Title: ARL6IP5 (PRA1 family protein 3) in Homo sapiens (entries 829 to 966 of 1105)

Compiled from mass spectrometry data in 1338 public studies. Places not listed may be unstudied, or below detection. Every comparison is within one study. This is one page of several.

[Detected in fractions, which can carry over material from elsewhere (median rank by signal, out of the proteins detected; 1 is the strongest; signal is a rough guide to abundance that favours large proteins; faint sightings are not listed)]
- MDA-MB-231 cells, membranes; rank 600 of 4300 (1 study)
- LNCaP cells, extracellular vesicles; rank 570 of 3800 (1 study)
- substantia nigra, neuromelanin granules; rank 400 of 1800 (1 study)
- neuroblastoma xenograft, plasma membrane; rank 650 of 4300 (1 study)
- HEK293T cells, SEC61b-positive ER membrane vesicles; rank 420 of 1700 (1 study)
- brain, extracellular matrix; rank 360 of 1200 (1 study)
- retina, lysis buffer extract; rank 690 of 4400 (1 study)
- U2OS cells, mitochondria-enriched membranes; rank 670 of 3900 (1 study)
- HEK293F cells, sucrose cushion pellet; rank 500 of 2000 (1 study)
- hippocampus, RIPA buffer extract; rank 720 of 4200 (1 study)
- HEK293 cells, nucleoplasm; rank 720 of 4000 (1 study)
- platelets, secretome; rank 530 of 1900 (1 study)
- angular gyrus, Sarkosyl-soluble fraction; rank 780 of 4000 (1 study)
- lung adenocarcinoma cell lines, membranes; rank 600 of 2200 (1 study)
- HIPEC cells, extracellular vesicles (Homo sapiens with Human betaherpesvirus 5); rank 630 of 2300 (1 study)
- spinal cord, synaptoneurosomes; rank 1000 of 5500 (1 study)
- hippocampus, lysis buffer extract; rank 900 of 4300 (1 study)
- HIPEC cells, extracellular vesicles; rank 650 of 2200 (1 study)
- A549 cells, late endosomes (Homo sapiens with Influenza A virus); rank 1200 of 7200 (1 study)
- iPSC-derived astrocytes, extracellular vesicles (Homo sapiens with JC polyomavirus); rank 870 of 3600 (1 study)
- KG-1a cells, SMA-resistant membranes; rank 770 of 2700 (1 study)
- NCI-H358 cells in decellularized lung scaffold, extracellular matrix extract (Homo sapiens with Rattus norvegicus); rank 820 of 3000 (1 study)
- K562 cells, mitochondria insoluble fraction; rank 800 of 2700 (1 study)
- PNT2 cells, membranes; rank 860 of 3000 (1 study)
- retinal pigment epithelium, mitochondria-enriched fraction; rank 1000 of 4100 (1 study)
- HCT116 cells, membranes; rank 1000 of 3800 (1 study)
- vascular smooth muscle cells, extracellular vesicles; rank 1000 of 3900 (1 study)
- liver, microsomes; rank 1100 of 3800 (1 study)
- iPSC-derived astrocytes, extracellular vesicles; rank 1000 of 3600 (1 study)
- HEK293T cells, microsomes; rank 1400 of 6400 (1 study)
- ASC52telo cells, extracellular vesicles; rank 1100 of 3700 (1 study)
- fibroblasts, organelles; rank 1800 of 6700 (1 study)
- fibroblasts, organelles (Homo sapiens with Murine respirovirus); rank 1900 of 6700 (1 study)

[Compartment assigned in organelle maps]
- endoplasmic reticulum; MRC-5 cells, HFFF2 cells, liver, HEK293 cells, SGBS adipocytes, THP-1 cells, iNeurons, CFBE41o- cells

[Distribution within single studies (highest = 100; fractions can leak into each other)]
- thyroid cancer cells 100, central nervous system cancer cell lines 95, biliary tract cancer cell lines 84, skin cancer cell lines 79, down to haematopoietic and lymphoid cancer cell lines 35
- HCC1419 cells 100, BT-20 cells 86, T47D cells 47, HCC1143 cells 46, down to CAL-51 cells 31
- cortical neurons 100, neural progenitor cells 36, induced pluripotent stem cells 18
- foreskin fibroblasts 100, embryoid bodies 23, induced pluripotent stem cells 16
- foreskin fibroblasts 100, embryoid bodies 55, embryonic stem cells 43
- foreskin fibroblasts 100, embryoid bodies 45, embryonic stem cells 25
- SD-1 cells 100, ME-1 cells 85, KG-1a cells 76, KG-1 cells 65, down to HEL92.1.7 cells 13
- SK-MEL-3 cells 100, RPMI-7951 cells 93, SH-4 cells 67, G-361 cells 57, down to A375 cells 29
- TALL-104 cells 100, CCRF-SB cells 49, COG-LL-356h cells 41, Kasumi-10 cells 40, down to HPB-ALL cells 17
- TT cells 100, SU.86.86 cells 77, COR-L24 cells 34, KYSE-270 cells 13
- foreskin fibroblasts 100, embryonic stem cells 14, 2102Ep cells 10
- iPSC-derived endothelial cells 100, HUVEC 89, induced pluripotent stem cells 17
- fractions of trophectoderm stem cells: nanovesicles 100, extracellular vesicles 33, whole 33
- SK-N-AS cells 100, HEK293T cells 44, Jurkat cells 42, CAL-33 cells 32
- skull 100, vertebra 61, pelvis 50
- adipocytes 100, white adipose tissue 54, stromal vascular fraction 48
- SNU-387 cells 100, HLE cells 42, HLF cells 40, SNU-182 cells 29, down to Huh7 cells 10
- SK-MEL-2 cells 100, NCI-H1975 cells 98, SK-MEL-147 cells 90, NCI-H2030 cells 63, down to K562 cells 24
- SNU-387 cells 100, HLE cells 43, HLF cells 40, SNU-182 cells 30, down to Huh7 cells 10
- astrocytes 100, GIN31 cells 73, GIN28 cells 51, GIN8 cells 44
- KURAMOCHI cells 100, SK-OV-3 cells 59, CaOV3 cells 47, NIH:OVCAR-3 cells 46, down to OVSAHO cells 18
- gastric tumor tissue immune cells 100, gastric tumor stroma 79, gastric tumor tissue 37
- fractions of neural stem cells: nucleus 100, whole 57, cytosol 41
- MOLM-16 cells 100, NOMO-1 cells 67, K562 cells 25
- MCF10A cells 100, MDA-MB-231 cells 46, BT-549 cells 39
- fractions of HEK293T cells: REEP5-positive ER membrane vesicles 100, microsomes 6, whole 3
- fractions of HEK293T cells: SEC61b-positive ER membrane vesicles 100, microsomes 15, whole 9
- fractions of MDA-MB-231 cells: large extracellular vesicles 100, blebbisomes 31, motile vesicles 20, small extracellular vesicles 18

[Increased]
- 6 Gy irradiation (48 h) vs untreated, in PBRM1 knockout cells, in human 1BR3-hTERT immortalized fibroblasts: 1.5× (n=2)
- doxycycline-induced EWSR1-FLI1 knockdown vs untreated, in human A673 Ewing sarcoma cells with doxycycline-inducible EWSR1-FLI1 shRNA: 1.5× (n=3)
- osteogenic induction for 14 days vs growth medium (day 0), mock control cells, in human ASC/TERT1 adipose-derived mesenchymal stem cells carrying an empty vector: 5.5× (n=3)
- adipogenic differentiation (14 days) vs undifferentiated, in human bone marrow-derived mesenchymal stromal cells expanded in culture: 1.9× (n=5)
- day 25 vs day 0 of differentiation, in human cerebral organoids derived from stem cells: 2.1× (n=4)
- day 43 vs day 0 of differentiation, in human cerebral organoids derived from stem cells: 1.9× (n=4)
- day 70 vs day 0 of differentiation, in human cerebral organoids derived from stem cells: 2.4× (n=4)
- day 120 vs day 0 of differentiation, in human cerebral organoids derived from stem cells: 2.4× (n=4)
- differentiated cells vs stem cells, in differentiated epithelial cells of human colon organoids grown in vitro vs stem cells of human colon organoids grown in vitro: 1.7× (n=3)
- cortical organoids (IDMA medium) vs undifferentiated iPSCs, in 10-week cortical organoids differentiated from human induced pluripotent stem cells vs human induced pluripotent stem cells (UCLiOO017-A-1 line): quantified only in IDMA organoid (n=3)
- cortical organoids (BrainPhys medium) vs undifferentiated iPSCs, in 10-week cortical organoids differentiated from human induced pluripotent stem cells vs human induced pluripotent stem cells (UCLiOO017-A-1 line): quantified only in BrainPhys organoid (n=3)
- STM METTL3 inhibitor vs DMSO, in cultured human cells: 1.5× (n=4)
- conversion into adipocyte-like cells vs non-converted fibroblasts, in normal human dermal fibroblasts cultured in vitro: 1.5× (n=6)
- 14 days of differentiation (PBS) vs undifferentiated, in human neural stem cells differentiated in culture for 14 days vs human neural stem cells in culture: 1.7× (n=3)
- 90 days of differentiation vs undifferentiated stem cells, in human neocortex-derived neuroepithelial stem cell cultures: 2.1× (n=3)
- rosiglitazone vs solvent control, in adipocytes differentiated in culture from stromal vascular fraction cells of human subcutaneous adipose tissue: 3.1× (n=7)
- embryoid bodies vs iPSCs, in embryoid bodies differentiated from human hi12 iPSCs vs human hi12 induced pluripotent stem cells: 1.4× (n=3)
- embryoid body differentiation vs undifferentiated stem cells, in embryoid bodies differentiated from human HS980 embryonic stem cells vs human HS980 embryonic stem cells: 1.8× (n=3)
- Barrett's esophagus vs normal esophagus, in esophageal biopsies from humans: 1.7× (n=5)
- doxycycline-induced EWSR1-ERG knockdown vs untreated, in human EW-3 Ewing sarcoma cells with doxycycline-inducible EWSR1-ERG shRNA: 1.5× (n=3)
- gefitinib-resistant HCC827/GR vs parental HCC827, in human HCC827 lung adenocarcinoma cells: 1.8× (n=3)
- CSC-enriched spheroids in serum-free 3D culture vs adherent parental cells in serum-containing medium, in human HCT116 colorectal cancer cells: 2.1× (n=3)
- MRPS27 knockout vs wild type, in human HEK293 cells: 2.1× (n=4)
- MRPS31 knockout vs wild type, in human HEK293 cells: 1.6× (n=4)
- MLN4924 vs DMSO in cysteine-free medium, in human HEK293T cells: 1.7× (n=4)
- sodium butyrate plus IL-5 (5 days) vs undifferentiated, in human HL-60 clone 15 cells: 1.6× (n=4)
- miR-940 overexpression vs control pre-miR transfection, in human HT-1080 fibrosarcoma cells: 1.8× (n=4)
- PHLDA1 silencing vs control shRNA, in human IMR-32 neuroblastoma cells stably transduced with shRNA lentivirus: 1.9× (n=5)
- replicative senescent vs proliferative, both ATP-supplemented, in NP-40-insoluble fraction of human IMR90 lung fibroblasts: 1.6× (n=4)
- replicative senescent vs proliferative, both ATP-supplemented, in NP-40-soluble fraction of human IMR90 lung fibroblasts: 1.5× (n=4)
- induced hepatocytes vs iPSCs, both control, in induced hepatocytes differentiated from human iPSCs in culture vs human induced pluripotent stem cells: 2.1× (n=5)
- day 6 vs day 0 of neuronal differentiation, in H9 human embryonic stem cells differentiating into induced neurons by NGN2 induction: 1.4× (n=2)
- day 8 vs day 0 of neuronal differentiation, in H9 human embryonic stem cells differentiating into induced neurons by NGN2 induction: 1.8× (n=2)
- day 10 vs day 0 of neuronal differentiation, in H9 human embryonic stem cells differentiating into induced neurons by NGN2 induction: 2.5× (n=2)
- day 12 vs day 0 of neuronal differentiation, in H9 human embryonic stem cells differentiating into induced neurons by NGN2 induction: 2.3× (n=2)
- 9 days of differentiation vs undifferentiated iPSCs, in human iPSC-derived NGN2-induced glial-free excitatory neurons (igNeurons) differentiated from iPSCs: 4.4× (n=3)
- day 21 vs day 15 of differentiation, in human iPSC-derived NGN2-induced glial-free excitatory neurons (igNeurons) differentiated from iPSCs: 1.6× (n=3)
- day 40 neurons vs undifferentiated iPSCs, in human iPSC-derived NGN2-induced glial-free excitatory neurons (igNeurons) differentiated from iPSCs: 5.6× (n=3)
- ATG12 knockout vs wild type, in human H9 embryonic stem cell-derived induced neurons at day 20 of differentiation: 1.4× (n=4)
- day 7 of neuronal induction vs undifferentiated iPSCs, in human iPSC-derived cells carrying doxycycline-inducible NGN2, cultured feeder-free: 4.3× (n=3)
- day 14 of neuronal induction vs undifferentiated iPSCs, in human iPSC-derived cells carrying doxycycline-inducible NGN2, cultured feeder-free: 4.9× (n=3)
- TNFα and IL-1β stimulation (14 days) vs unstimulated, in small extracellular vesicles from the supernatant of human iPSC-derived astrocytes: 2.3× (n=5)
- day 60 vs day 5 of maturation, wild type, in human iPSC-derived cardiomyocytes: 7.8× (n=3)
- day 60 vs day 5 of maturation, cTnC D65A mutant, in human iPSC-derived cardiomyocytes: 6.9× (n=3)
- iPSC-derived endothelial cells (day 21) vs undifferentiated iPSCs, in human iPSC-derived endothelial cells vs human induced pluripotent stem cells: 6.1× (n=3)
- day 17 of differentiation vs day 0, in human induced pluripotent stem cells differentiated into keratinocytes in culture: 8.9× (n=5)
- IFNγ plus LPS (48 h) vs untreated, in macrophages differentiated from human induced pluripotent stem cells: 1.6× (n=3)
- IFNγ plus LPS vs IL-4 (48 h), in macrophages differentiated from human induced pluripotent stem cells: 1.6× (n=3)
- day 3 of neuronal differentiation vs undifferentiated iPSCs, in human KOLF2.1J iPSCs differentiated into neurons in culture: 1.7× (n=5)
- day 7 of neuronal differentiation vs undifferentiated iPSCs, in human KOLF2.1J iPSCs differentiated into neurons in culture: 5.1× (n=5)
- day 10 of neuronal differentiation vs undifferentiated iPSCs, in human KOLF2.1J iPSCs differentiated into neurons in culture: 5.3× (n=5)
- day 14 of neuronal differentiation vs undifferentiated iPSCs, in human KOLF2.1J iPSCs differentiated into neurons in culture: 6.7× (n=5); this study has 2 more such comparisons
- day 5 vs day 0 of doxycycline-induced NGN3 differentiation, in human NGN3-inducible iPSC-derived neurons (NGN3m line) differentiated in culture: quantified only in Day 5 (n=3)
- day 5 vs day 3 of doxycycline-induced NGN3 differentiation, in human NGN3-inducible iPSC-derived neurons (NGN3m line) differentiated in culture: 2.6× (n=3)
- day 4 of differentiation vs day 0 iPSCs, in human Ff-I01 iPSCs differentiated into hepatocyte-like cells in 2D culture: 3.1× (n=2)
- day 7 of differentiation vs day 0 iPSCs, in human Ff-I01 iPSCs differentiated into hepatocyte-like cells in 2D culture: 3.9× (n=3)
- day 9 of differentiation vs day 0 iPSCs, in human Ff-I01 iPSCs differentiated into hepatocyte-like cells in 2D culture: 4.3× (n=3)
- day 11 of differentiation vs day 0 iPSCs, in human Ff-I01 iPSCs differentiated into hepatocyte-like cells in 2D culture: 4.2× (n=3); this study has 3 more such comparisons
- ATP6V1E1 knockdown vs non-targeting control, in lysosomes isolated by Lyso-IP from human K562 CRISPRi cells (total lysosomal extract): 1.3× (n=3)
- chromophobe renal cell carcinoma tumour vs adjacent healthy kidney tissue, in adjacent non-tumour kidney tissue from patients with chromophobe renal cell carcinoma: 2.1× (n=10)
- diabetic kidney disease vs non-diseased kidney, in formalin-fixed paraffin-embedded kidney explant tissue from humans: 1.9× (n=5)
- differentiation day 1 (24 h) vs proliferating myoblasts (day -1), in immortalized human KM155C25 skeletal muscle satellite cells: 1.5× (n=3)
- differentiation day 2 (48 h) vs proliferating myoblasts (day -1), in immortalized human KM155C25 skeletal muscle satellite cells: 1.7× (n=3)
- differentiation day 3 (72 h) vs proliferating myoblasts (day -1), in immortalized human KM155C25 skeletal muscle satellite cells: 1.9× (n=3)
- differentiation day 4 (96 h) vs proliferating myoblasts (day -1), in immortalized human KM155C25 skeletal muscle satellite cells: 2× (n=3)
- lymphocyte-rich hepatocellular carcinoma vs adjacent normal tissue, in formalin-fixed paraffin-embedded liver tissue from patients with hepatocellular carcinoma: 1.5× (n=13)
- LNCaP prostate cancer cells vs benign RWPE-1 cells, both in MEM, in human LNCaP prostate cancer cells vs human RWPE-1 benign prostate epithelial cells: 1.8× (n=3)
- day 15 of differentiation vs day 0, wild type, in human LUHMES cells differentiated towards neurons in culture: 6.6× (n=3)
- fibrotic uninvolved airways vs non-fibrotic control airways, in airway cells laser-microdissected from human lung tissue sections: 1.7× (n=6)
- fibrotic honeycomb airways vs non-fibrotic control airways, in airway cells laser-microdissected from human lung tissue sections: 2× (n=6)
- TGF-β1 (10 days) vs untreated, in human MCF10A cells: 1.3× (n=2)
- palbociclib (7 days) vs DMSO, in serum-containing medium, in human MDA-MB-231 breast cancer cells: 3.1× (n=2)
- palbociclib (7 days) vs DMSO, serum-free medium for the last 24 h, in human MDA-MB-231 breast cancer cells: 2.4× (n=3)
- radioresistant vs parental (radiosensitive), in human MDA-MB-231 triple-negative breast cancer cells: 1.7× (n=3)
- PMA (96 h) vs untreated, in human MO3.13 oligodendroglial cell line: 2.3× (n=3)
- PMA vs untreated, in human MO3.13 oligodendroglial cell line: 2.3× (n=3)